== PA2559, DUF4946 domain-containing protein, Pseudomonas aeruginosa [Q9I0S5] ==

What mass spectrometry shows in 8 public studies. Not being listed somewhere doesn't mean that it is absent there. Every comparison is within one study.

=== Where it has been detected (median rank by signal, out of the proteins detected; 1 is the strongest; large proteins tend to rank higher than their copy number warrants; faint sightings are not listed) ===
• cultured cells	no. 1600 of 2800 (7 studies, 1100 to 2300)

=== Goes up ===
• Pseudomonas aeruginosa clinical isolate LESB58 grown in cation-adjusted Mueller-Hinton broth; carbenicillin (4 h) vs untreated 4 h control: 1.7-fold (n=4)

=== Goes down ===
• Pseudomonas aeruginosa cultured in LB medium to early stationary phase; oxaborole-resistant mutant 5 vs wild type: 2.9-fold (n=4)
• Pseudomonas aeruginosa cultured in LB medium to early stationary phase; oxaborole-resistant mutant 7 vs wild type: 2.3-fold (n=4)
• Pseudomonas aeruginosa cultured in LB medium to early stationary phase; oxaborole-resistant mutant 10 vs wild type: 3.3-fold (n=4)
• Pseudomonas aeruginosa cultured in LB medium to early stationary phase; oxaborole-resistant mutant 11 vs wild type: 2.3-fold (n=4)

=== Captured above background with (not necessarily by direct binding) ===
• probe-labelled, biotin-enriched proteins from Pseudomonas aeruginosa PAO1 cells; heme probe IW02 vs DMSO: 3.7-fold (n=4)